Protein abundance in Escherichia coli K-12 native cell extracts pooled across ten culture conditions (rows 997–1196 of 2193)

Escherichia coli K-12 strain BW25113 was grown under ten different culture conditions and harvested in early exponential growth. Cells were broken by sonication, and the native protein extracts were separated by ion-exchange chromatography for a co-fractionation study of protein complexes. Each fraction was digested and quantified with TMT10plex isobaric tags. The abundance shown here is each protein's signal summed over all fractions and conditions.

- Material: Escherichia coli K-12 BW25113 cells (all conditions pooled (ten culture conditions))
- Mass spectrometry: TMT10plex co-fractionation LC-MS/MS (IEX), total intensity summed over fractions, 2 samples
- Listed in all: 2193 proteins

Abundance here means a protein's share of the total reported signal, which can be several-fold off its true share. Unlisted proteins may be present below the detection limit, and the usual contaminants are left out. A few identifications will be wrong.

| rank | gene | amount (ppm) | detected in |
| --- | --- | --- | --- |
| 997 | rbsK | 55 | 2/2 |
| 998 | yaaA | 55 | 2/2 |
| 999 | cmoA | 55 | 2/2 |
| 1000 | nanM | 55 | 2/2 |
| 1001 | yieP | 55 | 2/2 |
| 1002 | wecE | 54 | 2/2 |
| 1003 | hiuH | 54 | 2/2 |
| 1004 | entC | 54 | 2/2 |
| 1005 | amn | 54 | 2/2 |
| 1006 | bolA | 54 | 2/2 |
| 1007 | rspB | 53 | 2/2 |
| 1008 | rng | 53 | 2/2 |
| 1009 | yaiI | 53 | 2/2 |
| 1010 | ibpA | 53 | 2/2 |
| 1011 | rlmL | 53 | 2/2 |
| 1012 | malQ | 53 | 2/2 |
| 1013 | nanA | 53 | 2/2 |
| 1014 | mdoB | 53 | 2/2 |
| 1015 | dapE | 53 | 2/2 |
| 1016 | mmuM | 53 | 2/2 |
| 1017 | pdhR | 53 | 2/2 |
| 1018 | rsd | 52 | 2/2 |
| 1019 | yecJ | 52 | 2/2 |
| 1020 | ubiD | 52 | 2/2 |
| 1021 | trmL | 52 | 2/2 |
| 1022 | rlmH | 52 | 2/2 |
| 1023 | engB | 52 | 2/2 |
| 1024 | eutM | 51 | 2/2 |
| 1025 | proC | 51 | 2/2 |
| 1026 | rbsA | 51 | 2/2 |
| 1027 | ppsR | 51 | 2/2 |
| 1028 | rhmD | 51 | 1/2 |
| 1029 | tdk | 50 | 2/2 |
| 1030 | nrdR | 50 | 2/2 |
| 1031 | ygiB | 50 | 2/2 |
| 1032 | ypfJ | 50 | 2/2 |
| 1033 | dld | 50 | 2/2 |
| 1034 | dppD | 50 | 2/2 |
| 1035 | rsmA | 50 | 2/2 |
| 1036 | phoU | 50 | 2/2 |
| 1037 | yajD | 50 | 2/2 |
| 1038 | patD | 50 | 2/2 |
| 1039 | nadA | 49 | 2/2 |
| 1040 | glnE | 49 | 2/2 |
| 1041 | moaB | 49 | 2/2 |
| 1042 | rlmN | 49 | 2/2 |
| 1043 | nuoB | 49 | 2/2 |
| 1044 | ftsK | 49 | 2/2 |
| 1045 | thiI | 49 | 2/2 |
| 1046 | nlpA | 48 | 2/2 |
| 1047 | galS | 48 | 2/2 |
| 1048 | ydhV | 48 | 2/2 |
| 1049 | dtd | 48 | 2/2 |
| 1050 | yheV | 48 | 2/2 |
| 1051 | tdcB | 48 | 2/2 |
| 1052 | rlpA | 47 | 2/2 |
| 1053 | yihX | 47 | 2/2 |
| 1054 | fimC | 46 | 2/2 |
| 1055 | yebE | 46 | 2/2 |
| 1056 | fldA | 46 | 2/2 |
| 1057 | moaE | 46 | 2/2 |
| 1058 | uspE | 45 | 2/2 |
| 1059 | ykgG | 45 | 2/2 |
| 1060 | ebgR | 45 | 2/2 |
| 1061 | rsmB | 45 | 2/2 |
| 1062 | cysE | 45 | 2/2 |
| 1063 | dsbG | 45 | 2/2 |
| 1064 | rsmI | 45 | 2/2 |
| 1065 | menC | 44 | 2/2 |
| 1066 | phoB | 44 | 2/2 |
| 1067 | thiF | 44 | 2/2 |
| 1068 | garD | 44 | 2/2 |
| 1069 | serB | 43 | 2/2 |
| 1070 | gloC | 43 | 2/2 |
| 1071 | tdcG | 43 | 2/2 |
| 1072 | nuoC | 43 | 2/2 |
| 1073 | glnD | 43 | 2/2 |
| 1074 | mug | 43 | 2/2 |
| 1075 | eptB | 43 | 2/2 |
| 1076 | pqqL | 43 | 2/2 |
| 1077 | pdxY | 42 | 2/2 |
| 1078 | prlF | 42 | 2/2 |
| 1079 | cysD | 42 | 2/2 |
| 1080 | cca | 42 | 2/2 |
| 1081 | prfA | 42 | 2/2 |
| 1082 | seqA | 41 | 2/2 |
| 1083 | yagE | 41 | 2/2 |
| 1084 | chaB | 41 | 2/2 |
| 1085 | uvrD | 41 | 2/2 |
| 1086 | cytR | 41 | 2/2 |
| 1087 | osmE | 41 | 2/2 |
| 1088 | srlB | 40 | 2/2 |
| 1089 | yhdW | 40 | 2/2 |
| 1090 | rspR | 40 | 2/2 |
| 1091 | prkB | 40 | 2/2 |
| 1092 | arsC | 40 | 2/2 |
| 1093 | fkpB | 40 | 2/2 |
| 1094 | mscK | 40 | 2/2 |
| 1095 | tsaE | 40 | 2/2 |
| 1096 | folK | 39 | 2/2 |
| 1097 | sdhB | 39 | 2/2 |
| 1098 | yciF | 39 | 2/2 |
| 1099 | pliG | 39 | 2/2 |
| 1100 | cusC | 39 | 2/2 |
| 1101 | nikR | 39 | 2/2 |
| 1102 | bfr | 39 | 2/2 |
| 1103 | cysB | 39 | 2/2 |
| 1104 | miaA | 39 | 2/2 |
| 1105 | ytfJ | 39 | 2/2 |
| 1106 | glpR | 39 | 2/2 |
| 1107 | yehS | 39 | 2/2 |
| 1108 | lpp | 39 | 2/2 |
| 1109 | ydcF | 39 | 2/2 |
| 1110 | ydbL | 39 | 2/2 |
| 1111 | hycE | 39 | 2/2 |
| 1112 | era | 38 | 2/2 |
| 1113 | uvrY | 38 | 2/2 |
| 1114 | pdxA | 38 | 2/2 |
| 1115 | yigB | 38 | 2/2 |
| 1116 | gsk | 38 | 2/2 |
| 1117 | cysH | 38 | 2/2 |
| 1118 | btuR | 38 | 2/2 |
| 1119 | ydiZ | 38 | 1/2 |
| 1120 | rsxG | 38 | 2/2 |
| 1121 | fadM | 38 | 2/2 |
| 1122 | garL | 38 | 2/2 |
| 1123 | alaC | 38 | 2/2 |
| 1124 | rluE | 37 | 2/2 |
| 1125 | msrA | 37 | 2/2 |
| 1126 | rimP | 37 | 1/2 |
| 1127 | xseB | 37 | 2/2 |
| 1128 | mpaA | 37 | 2/2 |
| 1129 | evgA | 37 | 2/2 |
| 1130 | lpxD | 36 | 2/2 |
| 1131 | rpmI | 36 | 2/2 |
| 1132 | cysG | 36 | 2/2 |
| 1133 | mrr | 36 | 2/2 |
| 1134 | ldhA | 36 | 2/2 |
| 1135 | ppx | 36 | 2/2 |
| 1136 | slyX | 36 | 2/2 |
| 1137 | glyQ | 36 | 2/2 |
| 1138 | fdx | 36 | 2/2 |
| 1139 | dinJ | 36 | 2/2 |
| 1140 | holE | 35 | 2/2 |
| 1141 | yciK | 35 | 2/2 |
| 1142 | modE | 35 | 2/2 |
| 1143 | rnk | 35 | 2/2 |
| 1144 | yobA | 35 | 2/2 |
| 1145 | alaA | 35 | 2/2 |
| 1146 | yfbR | 35 | 2/2 |
| 1147 | rna | 35 | 2/2 |
| 1148 | thiD | 35 | 2/2 |
| 1149 | atl | 35 | 2/2 |
| 1150 | yceM | 35 | 2/2 |
| 1151 | uup | 35 | 2/2 |
| 1152 | entF | 34 | 2/2 |
| 1153 | yjjA | 34 | 2/2 |
| 1154 | trmO | 34 | 2/2 |
| 1155 | ribF | 34 | 2/2 |
| 1156 | rnhA | 34 | 2/2 |
| 1157 | nnr | 34 | 2/2 |
| 1158 | pxpC | 34 | 2/2 |
| 1159 | holD | 34 | 2/2 |
| 1160 | ychJ | 34 | 2/2 |
| 1161 | zapD | 34 | 2/2 |
| 1162 | tyrR | 34 | 2/2 |
| 1163 | yfcL | 34 | 2/2 |
| 1164 | dacB | 33 | 2/2 |
| 1165 | ftsY | 33 | 2/2 |
| 1166 | selA | 33 | 2/2 |
| 1167 | yeiR | 33 | 2/2 |
| 1168 | exuR | 33 | 2/2 |
| 1169 | ravA | 33 | 2/2 |
| 1170 | rffH | 33 | 2/2 |
| 1171 | lptB | 33 | 2/2 |
| 1172 | mdtA | 33 | 2/2 |
| 1173 | pxpA | 33 | 2/2 |
| 1174 | ilvA | 33 | 2/2 |
| 1175 | nfo | 33 | 2/2 |
| 1176 | epmB | 33 | 2/2 |
| 1177 | kdsC | 33 | 2/2 |
| 1178 | idi | 33 | 2/2 |
| 1179 | fumD | 32 | 2/2 |
| 1180 | yiiS | 32 | 2/2 |
| 1181 | thyA | 32 | 2/2 |
| 1182 | rnm | 32 | 2/2 |
| 1183 | appA | 32 | 2/2 |
| 1184 | lptD | 32 | 2/2 |
| 1185 | fadR | 32 | 2/2 |
| 1186 | yjjX | 32 | 2/2 |
| 1187 | ispE | 31 | 2/2 |
| 1188 | cnu | 31 | 2/2 |
| 1189 | agaR | 31 | 2/2 |
| 1190 | yjhU | 31 | 2/2 |
| 1191 | bioD2 | 31 | 2/2 |
| 1192 | fruK | 31 | 2/2 |
| 1193 | astD | 31 | 2/2 |
| 1194 | ygeA | 31 | 2/2 |
| 1195 | ugpQ | 30 | 2/2 |
| 1196 | preA | 30 | 2/2 |